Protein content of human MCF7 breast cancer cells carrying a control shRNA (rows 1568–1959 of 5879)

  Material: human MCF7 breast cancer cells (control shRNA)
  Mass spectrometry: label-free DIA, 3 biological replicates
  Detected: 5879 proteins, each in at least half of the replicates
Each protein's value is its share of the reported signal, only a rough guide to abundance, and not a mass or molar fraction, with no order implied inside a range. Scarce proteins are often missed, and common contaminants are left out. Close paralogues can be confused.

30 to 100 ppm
AATF (Protein AATF) [Q9NY61]; ABCE1 (ATP-binding cassette sub-family E member 1) [P61221]; ABCF3 (ATP-binding cassette sub-family F member 3) [Q9NUQ8]; ABRACL (Costars family protein ABRACL) [Q9P1F3]; ACADSB (Short/branched chain specific acyl-CoA dehydrogenase, mitochondrial) [P45954]; ACBD3 (Golgi resident protein GCP60) [Q9H3P7]; ACSL1 (Long-chain-fatty-acid--CoA ligase 1) [P33121]; ACSL3 (Fatty acid CoA ligase Acsl3) [O95573].
ACTR2 (Actin-related protein 2) [P61160]; ADIPOR2 (Adiponectin receptor protein 2) [Q86V24]; ADISSP (Adipose-secreted signaling protein) [Q9GZN8]; AHCYL1 (S-adenosylhomocysteine hydrolase-like protein 1) [O43865]; AIP (AH receptor-interacting protein) [O00170]; ALCAM (CD166 antigen) [Q13740]; ALDH1A3 (Retinaldehyde dehydrogenase 3) [P47895]; ALDH7A1 (Alpha-aminoadipic semialdehyde dehydrogenase) [P49419].
ANKLE2 (Ankyrin repeat and LEM domain-containing protein 2) [Q86XL3]; ANXA11 (Annexin A11) [P50995]; ANXA7 (Annexin A7) [P20073]; ANXA9 (Annexin A9) [O76027]; AP1M2 (AP-1 complex subunit mu-2) [Q9Y6Q5]; AP1S1 (AP-1 complex subunit sigma-1A) [P61966]; ASAP2 (Arf-GAP with SH3 domain, ANK repeat and PH domain-containing protein 2) [O43150]; ASL (Argininosuccinate lyase) [P04424].
ATP2B1 (Plasma membrane calcium-transporting ATPase 1) [P20020]; ATP2C1 (Calcium-transporting ATPase type 2C member 1) [P98194]; ATP5MJ (ATP synthase F(0) complex subunit j, mitochondrial) [P56378]; ATP6AP2 (Renin receptor) [O75787]; ATP6V1F (V-type proton ATPase subunit F) [Q16864]; B2M (Beta-2-microglobulin) [P61769]; B3GAT3 (Galactosylgalactosylxylosylprotein 3-beta-glucuronosyltransferase 3) [O94766]; BACC1 (BPTF-associated chromatin complex component 1) [Q8IXM2].
BCAP29 (B-cell receptor-associated protein 29) [Q9UHQ4]; BCAT2 (Branched-chain-amino-acid aminotransferase, mitochondrial) [O15382]; BCKDK (Branched-chain alpha-ketoacid dehydrogenase kinase) [O14874]; BCL7A (B-cell CLL/lymphoma 7 protein family member A) [Q4VC05]; BLVRA (Biliverdin reductase A) [P53004]; BRD8 (Bromodomain-containing protein 8) [Q9H0E9]; C1QBP (Complement component 1 Q subcomponent-binding protein, mitochondrial) [Q07021]; CAPNS1 (Calpain small subunit 1) [P04632].
CAST (Calpastatin) [P20810]; CBFB (Core-binding factor subunit beta) [Q13951]; CCS (Copper chaperone for superoxide dismutase) [O14618]; CD2AP (CD2-associated protein) [Q9Y5K6]; CD44 (CD44 antigen) [P16070]; CDK2 (Cyclin-dependent kinase 2) [P24941]; CDK9 (Cyclin-dependent kinase 9) [P50750]; CHLSN (Protein cholesin) [Q9BRJ6].
CHP1 (Calcineurin B homologous protein 1) [Q99653]; CIAO2A (Cytosolic iron-sulfur assembly component 2A) [Q9H5X1]; CIAPIN1 (Anamorsin) [Q6FI81]; CLDN3 (Claudin-3) [O15551]; CLPP (ATP-dependent Clp protease proteolytic subunit, mitochondrial) [Q16740]; CLPTM1 (Putative lipid scramblase CLPTM1) [O96005]; CLU (Clusterin) [P10909]; CLUH (Clustered mitochondria protein homolog) [O75153].
CMC1 (COX assembly mitochondrial protein homolog) [Q7Z7K0]; CNOT1 (CCR4-NOT transcription complex subunit 1) [A5YKK6]; COA3 (Cytochrome c oxidase assembly factor 3 homolog, mitochondrial) [Q9Y2R0]; COA6 (Cytochrome c oxidase assembly factor 6 homolog) [Q5JTJ3]; COPZ1 (Coatomer subunit zeta-1) [P61923]; COX7A2L (Cytochrome c oxidase subunit 7A2-like, mitochondrial) [O14548]; CPSF2 (Cleavage and polyadenylation specificity factor subunit 2) [Q9P2I0]; CPSF3 (Cleavage and polyadenylation specificity factor subunit 3) [Q9UKF6].
CPSF7 (Cleavage and polyadenylation specificity factor subunit 7) [Q8N684]; CPT2 (Carnitine O-palmitoyltransferase 2, mitochondrial) [P23786]; CSNK2A1/CSNK2A3 (Casein kinase II subunit alpha) [P68400]; CSNK2B (Casein kinase II subunit beta) [P67870]; CST3 (Cystatin-C) [P01034]; CSTF2T (Cleavage stimulation factor subunit 2 tau variant) [Q9H0L4]; CTBP2 (C-terminal-binding protein 2) [P56545]; CTNND1 (Catenin delta-1) [O60716].
CUL3 (Cullin-3) [Q13618]; CXXC5 (CXXC-type zinc finger protein 5) [Q7LFL8]; DAG1 (Dystroglycan 1) [Q14118]; DBNL (Drebrin-like protein) [Q9UJU6]; DCAF13 (DDB1- and CUL4-associated factor 13) [Q9NV06]; DCTN1 (Dynactin subunit 1) [Q14203]; DDI2 (Protein DDI1 homolog 2) [Q5TDH0]; DDX10 (Probable ATP-dependent RNA helicase DDX10) [Q13206].
DDX18 (ATP-dependent RNA helicase DDX18) [Q9NVP1]; DDX24 (ATP-dependent RNA helicase DDX24) [Q9GZR7]; DDX50 (ATP-dependent RNA helicase DDX50) [Q9BQ39]; DDX51 (ATP-dependent RNA helicase DDX51) [Q8N8A6]; DHRS7 (Dehydrogenase/reductase SDR family member 7) [Q9Y394]; DHX33 (ATP-dependent RNA helicase DHX33) [Q9H6R0]; DIDO1 (Death-inducer obliterator 1) [Q9BTC0]; DLG3 (Disks large homolog 3) [Q92796].
DMAP1 (DNA methyltransferase 1-associated protein 1) [Q9NPF5]; DNAJB14 (DnaJ homolog subfamily B member 14) [Q8TBM8]; DNAJC2 (DnaJ homolog subfamily C member 2) [Q99543]; DNAJC3 (DnaJ homolog subfamily C member 3) [Q13217]; DNMT1 (DNA (cytosine-5)-methyltransferase 1) [P26358]; DNPEP (Aspartyl aminopeptidase) [Q9ULA0]; DR1 (Protein Dr1) [Q01658]; EDC3 (Enhancer of mRNA-decapping protein 3) [Q96F86].
EDC4 (Enhancer of mRNA-decapping protein 4) [Q6P2E9]; EFHD2 (EF-hand domain-containing protein D2) [Q96C19]; EIF3F (Eukaryotic translation initiation factor 3 subunit F) [O00303]; EIF3L (Eukaryotic translation initiation factor 3 subunit L) [Q9Y262]; EIF5B (Eukaryotic translation initiation factor 5B) [O60841]; EMC10 (ER membrane protein complex subunit 10) [Q5UCC4]; EMC3 (ER membrane protein complex subunit 3) [Q9P0I2]; EMC4 (ER membrane protein complex subunit 4) [Q5J8M3].
EPB41L5 (Band 4.1-like protein 5) [Q9HCM4]; ERMP1 (Endoplasmic reticulum metallopeptidase 1) [Q7Z2K6]; ESD (S-formylglutathione hydrolase) [P10768]; ESRP1 (Epithelial splicing regulatory protein 1) [Q6NXG1]; ESYT2 (Extended synaptotagmin-2) [A0FGR8]; EXOSC10 (Exosome complex component 10) [Q01780]; EXOSC5 (Exosome complex component RRP46) [Q9NQT4]; EXOSC8 (Exosome complex component RRP43) [Q96B26].
FAM111B (Serine protease FAM111B) [Q6SJ93]; FAM98A (Protein FAM98A) [Q8NCA5]; FAM98B (Protein FAM98B) [Q52LJ0]; FAR1 (Fatty acyl-CoA reductase 1) [Q8WVX9]; FKBP15 (FK506-binding protein 15) [Q5T1M5]; FRG1 (Protein FRG1) [Q14331]; FUNDC2 (FUN14 domain-containing protein 2) [Q9BWH2]; FXR2 (RNA-binding protein FXR2) [P51116].
FYTTD1 (UAP56-interacting factor) [Q96QD9]; GAA (Lysosomal alpha-glucosidase) [P10253]; GALNT2 (Polypeptide N-acetylgalactosaminyltransferase 2) [Q10471]; GAN (Gigaxonin) [Q9H2C0]; GDI1 (Rab GDP dissociation inhibitor alpha) [P31150]; GDPD3 (Lysophospholipase D GDPD3) [Q7L5L3]; GGA2 (ADP-ribosylation factor-binding protein GGA2) [Q9UJY4]; GLOD4 (Glyoxalase domain-containing protein 4) [Q9HC38].
GLRX5 (Glutaredoxin-related protein 5, mitochondrial) [Q86SX6]; GNG5 (Guanine nucleotide-binding protein G(I)/G(S)/G(O) subunit gamma-5) [P63218]; GNL2 (Nucleolar GTP-binding protein 2) [Q13823]; GOLGA4 (Golgin subfamily A member 4) [Q13439]; GOLGA5 (Golgin subfamily A member 5) [Q8TBA6]; GOLGB1 (Golgin subfamily B member 1) [Q14789]; GORASP2 (Golgi reassembly-stacking protein 2) [Q9H8Y8]; GOSR1 (Golgi SNAP receptor complex member 1) [O95249].
GOSR2 (Golgi SNAP receptor complex member 2) [O14653]; GPD1L (Glycerol-3-phosphate dehydrogenase 1-like protein) [Q8N335]; GPS1 (COP9 signalosome complex subunit 1) [Q13098]; GRHPR (Glyoxylate reductase/hydroxypyruvate reductase) [Q9UBQ7]; GRN (Progranulin) [P28799]; GSN (Gelsolin) [P06396]; GSTO1 (Glutathione S-transferase omega-1) [P78417]; GTF3C5 (General transcription factor 3C polypeptide 5) [Q9Y5Q8].
GYG1 (Glycogenin-1) [P46976]; HCCS (Holocytochrome c-type synthase) [P53701]; HDDC2 (5'-deoxynucleotidase HDDC2) [Q7Z4H3]; HDHD3 (Haloacid dehalogenase-like hydrolase domain-containing protein 3) [Q9BSH5]; HEATR1 (HEAT repeat-containing protein 1) [Q9H583]; HECTD1 (E3 ubiquitin-protein ligase HECTD1) [Q9ULT8]; HIP1 (Huntingtin-interacting protein 1) [O00291]; HIP1R (Huntingtin-interacting protein 1-related protein) [O75146].
HPRT1 (Hypoxanthine-guanine phosphoribosyltransferase) [P00492]; HSCB (Iron-sulfur cluster co-chaperone protein HscB) [Q8IWL3]; HSDL2 (Hydroxysteroid dehydrogenase-like protein 2) [Q6YN16]; HSPA4L (Heat shock 70 kDa protein 4L) [O95757]; HTRA2 (Serine protease HTRA2, mitochondrial) [O43464]; INTS1 (Integrator complex subunit 1) [Q8N201]; ISCA2 (Iron-sulfur cluster assembly 2 homolog, mitochondrial) [Q86U28]; ISG15 (Ubiquitin-like protein ISG15) [P05161].
ITGB4 (Integrin beta-4) [P16144]; ITPRID2 (Protein ITPRID2) [P28290]; JPT2 (Jupiter microtubule associated homolog 2) [Q9H910]; KIF22 (Kinesin-like protein KIF22) [Q14807]; KIF2A (Kinesin-like protein KIF2A) [O00139]; KRI1 (Protein KRI1 homolog) [Q8N9T8]; LAMB1 (Laminin subunit beta-1) [P07942]; LAMTOR1 (Ragulator complex protein LAMTOR1) [Q6IAA8].
LAMTOR2 (Ragulator complex protein LAMTOR2) [Q9Y2Q5]; LARP1 (La-related protein 1) [Q6PKG0]; LCLAT1 (Lysocardiolipin acyltransferase 1) [Q6UWP7]; LNPK (Endoplasmic reticulum junction formation protein lunapark) [Q9C0E8]; LRWD1 (Leucine-rich repeat and WD repeat-containing protein 1) [Q9UFC0]; LSM8 (U6 snRNA-associated Sm-like protein LSm8) [O95777]; LYRM4 (LYR motif-containing protein 4) [Q9HD34]; MAD1L1 (Mitotic spindle assembly checkpoint protein MAD1) [Q9Y6D9].
MAK16 (Protein MAK16 homolog) [Q9BXY0]; MAP2K2 (Dual specificity mitogen-activated protein kinase kinase 2) [P36507]; MB21D2 (Nucleotidyltransferase MB21D2) [Q8IYB1]; MBD2 (Methyl-CpG-binding domain protein 2) [Q9UBB5]; MBD3 (Methyl-CpG-binding domain protein 3) [O95983]; MCCC1 (Methylcrotonoyl-CoA carboxylase subunit alpha, mitochondrial) [Q96RQ3]; ME2 (NAD-dependent malic enzyme, mitochondrial) [P23368]; MFAP1 (Microfibrillar-associated protein 1) [P55081].
MGME1 (Mitochondrial genome maintenance exonuclease 1) [Q9BQP7]; MIX23 (Protein MIX23) [Q4VC31]; MPHOSPH6 (M-phase phosphoprotein 6) [Q99547]; MRE11 (Double-strand break repair protein MRE11) [P49959]; MREG (Melanoregulin) [Q8N565]; MRM3 (rRNA methyltransferase 3, mitochondrial) [Q9HC36]; MRPL34 (Large ribosomal subunit protein bL34m) [Q9BQ48]; MRPL35 (Large ribosomal subunit protein bL35m) [Q9NZE8].
MRPL40 (Large ribosomal subunit protein mL40) [Q9NQ50]; MRPL49 (Large ribosomal subunit protein mL49) [Q13405]; MRPS15 (Small ribosomal subunit protein uS15m) [P82914]; MRPS18A (Large ribosomal subunit protein mL66) [Q9NVS2]; MRPS24 (Small ribosomal subunit protein uS3m) [Q96EL2]; MRPS9 (Small ribosomal subunit protein uS9m) [P82933]; MSH2 (DNA mismatch repair protein Msh2) [P43246]; MSRB2 (Methionine-R-sulfoxide reductase B2, mitochondrial) [Q9Y3D2].
MTA1 (Metastasis-associated protein MTA1) [Q13330]; MTIF3 (Translation initiation factor IF-3, mitochondrial) [Q9H2K0]; MTX1 (Metaxin-1) [Q13505]; MYH10 (Myosin-10) [P35580]; MYO5A (Unconventional myosin-Va) [Q9Y4I1]; NAA10 (N-alpha-acetyltransferase 10) [P41227]; NACC1 (Nucleus accumbens-associated protein 1) [Q96RE7]; NAPA (Alpha-soluble NSF attachment protein) [P54920].
NAT10 (RNA cytidine acetyltransferase) [Q9H0A0]; NAT14 (Probable N-acetyltransferase 14) [Q8WUY8]; NCAPH (Condensin complex subunit 2) [Q15003]; NCBP2 (Nuclear cap-binding protein subunit 2) [P52298]; NCKAP1 (Nck-associated protein 1) [Q9Y2A7]; NCOR2 (Nuclear receptor corepressor 2) [Q9Y618]; NDRG3 (Protein NDRG3) [Q9UGV2]; NDUFA4 (Cytochrome c oxidase subunit NDUFA4) [O00483].
NDUFA9 (NADH dehydrogenase [ubiquinone] 1 alpha subcomplex subunit 9, mitochondrial) [Q16795]; NDUFAF7 (Protein arginine methyltransferase NDUFAF7, mitochondrial) [Q7L592]; NDUFB1 (NADH dehydrogenase [ubiquinone] 1 beta subcomplex subunit 1) [O75438]; NDUFB3 (NADH dehydrogenase [ubiquinone] 1 beta subcomplex subunit 3) [O43676]; NDUFS4 (NADH dehydrogenase [ubiquinone] iron-sulfur protein 4, mitochondrial) [O43181]; NENF (Neudesin) [Q9UMX5]; NIBAN2 (Protein Niban 2) [Q96TA1]; NME2 (Nucleoside diphosphate kinase B) [P22392].
NOC3L (Nucleolar complex protein 3 homolog) [Q8WTT2]; NOL8 (Nucleolar protein 8) [Q76FK4]; NOP10 (H/ACA ribonucleoprotein complex subunit 3) [Q9NPE3]; NPEPL1 (Probable aminopeptidase NPEPL1) [Q8NDH3]; NSUN5 (28S rRNA (cytosine-C(5))-methyltransferase) [Q96P11]; NUFIP2 (FMR1-interacting protein NUFIP2) [Q7Z417]; NUMB (Protein numb homolog) [P49757]; NUP155 (Nuclear pore complex protein Nup155) [O75694].
NUP35 (Nucleoporin NUP35) [Q8NFH5]; OAT (Ornithine aminotransferase, mitochondrial) [P04181]; OCLN (Occludin) [Q16625]; OSTF1 (Osteoclast-stimulating factor 1) [Q92882]; P2RX4 (P2X purinoceptor 4) [Q99571]; P3H1 (Prolyl 3-hydroxylase 1) [Q32P28]; PACSIN2 (Protein kinase C and casein kinase substrate in neurons protein 2) [Q9UNF0]; PALS1 (Protein PALS1) [Q8N3R9].
PBRM1 (Protein polybromo-1) [Q86U86]; PCCB (Propionyl-CoA carboxylase beta chain, mitochondrial) [P05166]; PDE12 (2',5'-phosphodiesterase 12) [Q6L8Q7]; PDXK (Pyridoxal kinase) [O00764]; PFDN1 (Prefoldin subunit 1) [O60925]; PFKL (ATP-dependent 6-phosphofructokinase, liver type) [P17858]; PGLS (6-phosphogluconolactonase) [O95336]; PHF2 (Lysine-specific demethylase PHF2) [O75151].
PHF6 (PHD finger protein 6) [Q8IWS0]; PLIN3 (Perilipin-3) [O60664]; PLS1 (Plastin-1) [Q14651]; PLXNB2 (Plexin-B2) [O15031]; PMM2 (Phosphomannomutase 2) [O15305]; PMPCA (Mitochondrial-processing peptidase subunit alpha) [Q10713]; POGLUT1 (Protein O-glucosyltransferase 1) [Q8NBL1]; POLDIP2 (Polymerase delta-interacting protein 2) [Q9Y2S7].
POLDIP3 (Polymerase delta-interacting protein 3) [Q9BY77]; POLR2A (DNA-directed RNA polymerase II subunit RPB1) [P24928]; PPA2 (Inorganic pyrophosphatase 2, mitochondrial) [Q9H2U2]; PPAT (Amidophosphoribosyltransferase) [Q06203]; PPID (Peptidyl-prolyl cis-trans isomerase D) [Q08752]; PPIL1 (Peptidyl-prolyl cis-trans isomerase-like 1) [Q9Y3C6]; PPP1CA (Serine/threonine-protein phosphatase PP1-alpha catalytic subunit) [P62136]; PPP1CB (Serine/threonine-protein phosphatase PP1-beta catalytic subunit) [P62140].
PPP1R13L (RelA-associated inhibitor) [Q8WUF5]; PPP1R7 (Protein phosphatase 1 regulatory subunit 7) [Q15435]; PPP2R5D (Serine/threonine-protein phosphatase 2A 56 kDa regulatory subunit delta isoform) [Q14738]; PPP6C (Serine/threonine-protein phosphatase 6 catalytic subunit) [O00743]; PRKAA1 (5'-AMP-activated protein kinase catalytic subunit alpha-1) [Q13131]; PRKCD (Protein kinase C delta type) [Q05655]; PRPF38A (Pre-mRNA-splicing factor 38A) [Q8NAV1]; PSMD5 (26S proteasome non-ATPase regulatory subunit 5) [Q16401].
PTPRF (Receptor-type tyrosine-protein phosphatase F) [P10586]; PUM1 (Pumilio homolog 1) [Q14671]; PUM3 (Pumilio homolog 3) [Q15397]; PVR (Poliovirus receptor) [P15151]; PYCR3 (Pyrroline-5-carboxylate reductase 3) [Q53H96]; QARS1 (Glutamine--tRNA ligase) [P47897]; RAB11FIP1 (Rab11 family-interacting protein 1) [Q6WKZ4]; RAB31 (Ras-related protein Rab-31) [Q13636].
RAB3D (Ras-related protein Rab-3D) [O95716]; RAB5C (Ras-related protein Rab-5C) [P51148]; RABL3 (Rab-like protein 3) [Q5HYI8]; RAD23A (UV excision repair protein RAD23 homolog A) [P54725]; RANGAP1 (Ran GTPase-activating protein 1) [P46060]; RBM17 (Splicing factor 45) [Q96I25]; RBM19 (Probable RNA-binding protein 19) [Q9Y4C8]; RBM42 (RNA-binding protein 42) [Q9BTD8].
RCC1L (RCC1-like G exchanging factor-like protein) [Q96I51]; REEP4 (Receptor expression-enhancing protein 4) [Q9H6H4]; REEP6 (Receptor expression-enhancing protein 6) [Q96HR9]; RFC1 (Replication factor C subunit 1) [P35251]; RGS19 (Regulator of G-protein signaling 19) [P49795]; RING1 (E3 ubiquitin-protein ligase RING1) [Q06587]; RMDN3 (Regulator of microtubule dynamics protein 3) [Q96TC7]; RNF20 (E3 ubiquitin-protein ligase BRE1A) [Q5VTR2].
RPL22L1 (Ribosomal protein eL22-like) [Q6P5R6]; RPL26L1 (Ribosomal protein uL24-like) [Q9UNX3]; RPP38 (Ribonuclease P protein subunit p38) [P78345]; RPS15 (Small ribosomal subunit protein uS19) [P62841]; RSRC2 (Arginine/serine-rich coiled-coil protein 2) [Q7L4I2]; RTRAF (RNA transcription, translation and transport factor protein) [Q9Y224]; SCAF1 (Splicing factor, arginine/serine-rich 19) [Q9H7N4]; SCAF8 (SR-related and CTD-associated factor 8) [Q9UPN6].
SCAMP1 (Secretory carrier-associated membrane protein 1) [O15126]; SCARB1 (Scavenger receptor class B member 1) [Q8WTV0]; SCFD1 (Sec1 family domain-containing protein 1) [Q8WVM8]; SCO2 (Protein SCO2 homolog, mitochondrial) [O43819]; SCYL1 (N-terminal kinase-like protein) [Q96KG9]; SDF2 (Stromal cell-derived factor 2) [Q99470]; SDF4 (45 kDa calcium-binding protein) [Q9BRK5]; SF3B4 (Splicing factor 3B subunit 4) [Q15427].
SF3B5 (Splicing factor 3B subunit 5) [Q9BWJ5]; SGPL1 (Sphingosine-1-phosphate lyase 1) [O95470]; SGPP1 (Sphingosine-1-phosphate phosphatase 1) [Q9BX95]; SGTA (Small glutamine-rich tetratricopeptide repeat-containing protein alpha) [O43765]; SIN3A (Paired amphipathic helix protein Sin3a) [Q96ST3]; SLC27A2 (Long-chain fatty acid transport protein 2) [O14975]; SLC7A2 (Cationic amino acid transporter 2) [P52569]; SLX9 (Ribosome biogenesis protein SLX9 homolog) [Q9NSI2].
SMTN (Smoothelin) [P53814]; SMU1 (WD40 repeat-containing protein SMU1) [Q2TAY7]; SNRNP27 (U4/U6.U5 small nuclear ribonucleoprotein 27 kDa protein) [Q8WVK2]; SNX27 (Sorting nexin-27) [Q96L92]; SPINT1 (Kunitz-type protease inhibitor 1) [O43278]; SPTBN2 (Spectrin beta chain, non-erythrocytic 2) [O15020]; SQLE (Squalene monooxygenase) [Q14534]; SRI (Sorcin) [P30626].
STOM (Stomatin) [P27105]; STRAP (Serine-threonine kinase receptor-associated protein) [Q9Y3F4]; STX17 (Syntaxin-17) [P56962]; STXBP2 (Syntaxin-binding protein 2) [Q15833]; SUDS3 (Sin3 histone deacetylase corepressor complex component SDS3) [Q9H7L9]; SURF4 (Surfeit locus protein 4) [O15260]; SYNE2 (Nesprin-2) [Q8WXH0]; TACC1 (Transforming acidic coiled-coil-containing protein 1) [O75410].
TANC2 (Protein TANC2) [Q9HCD6]; TAPBP (Tapasin) [O15533]; TARS2 (Threonine--tRNA ligase, mitochondrial) [Q9BW92]; TBCB (Tubulin-folding cofactor B) [Q99426]; TERF2IP (Telomeric repeat-binding factor 2-interacting protein 1) [Q9NYB0]; THOC5 (THO complex subunit 5) [Q13769]; TIA1 (Cytotoxic granule associated RNA binding protein TIA1) [P31483]; TIMM10 (Mitochondrial import inner membrane translocase subunit Tim10) [P62072].
TJP2 (Tight junction protein 2) [Q9UDY2]; TJP3 (Tight junction protein ZO-3) [O95049]; TKFC (Triokinase/FMN cyclase) [Q3LXA3]; TM9SF3 (Transmembrane 9 superfamily member 3) [Q9HD45]; TMEM109 (Voltage-gated monoatomic cation channel TMEM109) [Q9BVC6]; TMEM30A (Cell cycle control protein 50A) [Q9NV96]; TMEM43 (Transmembrane protein 43) [Q9BTV4]; TOM1L2 (TOM1-like protein 2) [Q6ZVM7].
TPP1 (Tripeptidyl-peptidase 1) [O14773]; TRAPPC3 (Trafficking protein particle complex subunit 3) [O43617]; TRIM25 (E3 ubiquitin/ISG15 ligase TRIM25) [Q14258]; TRIP12 (E3 ubiquitin-protein ligase TRIP12) [Q14669]; TRIP4 (Activating signal cointegrator 1) [Q15650]; TRRAP (Transformation/transcription domain-associated protein) [Q9Y4A5]; TUBB6 (Tubulin beta-6 chain) [Q9BUF5]; TUBG1 (Tubulin gamma-1 chain) [P23258].
TUSC2 (Tumor suppressor candidate 2) [O75896]; TXNRD1 (Thioredoxin reductase 1, cytoplasmic) [Q16881]; UBL5 (Ubiquitin-like protein 5) [Q9BZL1]; UBQLN2 (Ubiquilin-2) [Q9UHD9]; UFL1 (E3 UFM1-protein ligase 1) [O94874]; UMPS (Uridine 5'-monophosphate synthase) [P11172]; UNC45A (Protein unc-45 homolog A) [Q9H3U1]; UNG (Uracil-DNA glycosylase) [P13051].
USP10 (Ubiquitin carboxyl-terminal hydrolase 10) [Q14694]; UTP14A (U3 small nucleolar RNA-associated protein 14 homolog A) [Q9BVJ6]; UTP18 (U3 small nucleolar RNA-associated protein 18 homolog) [Q9Y5J1]; UTRN (Utrophin) [P46939]; VEZF1 (Vascular endothelial zinc finger 1) [Q14119]; VKORC1L1 (Vitamin K epoxide reductase complex subunit 1-like protein 1) [Q8N0U8]; VMA22 (Vacuolar ATPase assembly protein VMA22) [Q96NT0]; VPS37C (Vacuolar protein sorting-associated protein 37C) [A5D8V6].
VPS4B (Vacuolar protein sorting-associated protein 4B) [O75351]; WAPL (Wings apart-like protein homolog) [Q7Z5K2]; WARS1 (Tryptophan--tRNA ligase, cytoplasmic) [P23381]; WASHC3 (WASH complex subunit 3) [Q9Y3C0]; WDHD1 (WD repeat and HMG-box DNA-binding protein 1) [O75717]; WDR33 (pre-mRNA 3' end processing protein WDR33) [Q9C0J8]; WDR43 (WD repeat-containing protein 43) [Q15061]; WDR55 (WD repeat-containing protein 55) [Q9H6Y2].
WWOX (WW domain-containing oxidoreductase) [Q9NZC7]; XPO5 (Exportin-5) [Q9HAV4]; YJU2 (Splicing factor YJU2) [Q9BW85]; YTHDC1 (YTH domain-containing protein 1) [Q96MU7]; ZCCHC8 (Zinc finger CCHC domain-containing protein 8) [Q6NZY4]; ZGPAT (Zinc finger CCCH-type with G patch domain-containing protein) [Q8N5A5]; ZNF622 (Cytoplasmic 60S subunit biogenesis factor ZNF622) [Q969S3]; ZRANB2 (Zinc finger Ran-binding domain-containing protein 2) [O95218].